**mIHF Integration host factor, Mycolicibacterium smegmatis**

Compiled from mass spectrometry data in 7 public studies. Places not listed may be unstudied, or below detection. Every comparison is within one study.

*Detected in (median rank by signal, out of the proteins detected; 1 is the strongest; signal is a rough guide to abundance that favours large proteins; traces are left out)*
  cultured cells [#58 of 3100 (6 studies, 1 to 160)]

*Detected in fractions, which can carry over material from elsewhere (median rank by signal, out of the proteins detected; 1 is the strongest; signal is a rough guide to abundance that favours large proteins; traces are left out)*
  cultured cells, soluble fraction [#220 of 1600 (1 study)]
  cultured cells, ribosomes [#570 of 3100 (1 study)]